Title: Phosphatidylinositol-glycan-specific phospholipase D (GPLD1), Bos taurus

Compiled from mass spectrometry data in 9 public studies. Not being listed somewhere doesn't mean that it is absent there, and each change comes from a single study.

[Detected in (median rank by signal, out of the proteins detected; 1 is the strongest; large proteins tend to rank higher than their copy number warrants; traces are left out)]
- blood serum  #130 of 400 (1 study)
- blood plasma  #180 of 260 (1 study)
- vitreous humor  #420 of 1200 (1 study)
- arcuate nucleus  #1500 of 4300 (1 study)
- blastocyst  #1600 of 2300 (1 study)

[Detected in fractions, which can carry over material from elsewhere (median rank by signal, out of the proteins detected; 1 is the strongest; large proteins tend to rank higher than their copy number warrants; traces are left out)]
- fetal bovine serum, small extracellular vesicles  #110 of 800 (1 study)
- blood serum, filter-retained particles  #130 of 1100 (1 study)

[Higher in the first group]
- blastocyst vs 8-12 cell stage, in pools of 4 in vivo-developed embryos from Holstein donor cows: 9.9x (n=4)

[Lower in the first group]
- estrous cycle day 8-12 vs day 5-7, in corpus luteum of German Fleckvieh dairy cows: 2.1x (n=8)
- heat inactivation after EV depletion vs heat inactivation before EV depletion, in small extracellular vesicles isolated by ultracentrifugation from foetal bovine serum: 1.5x (n=3)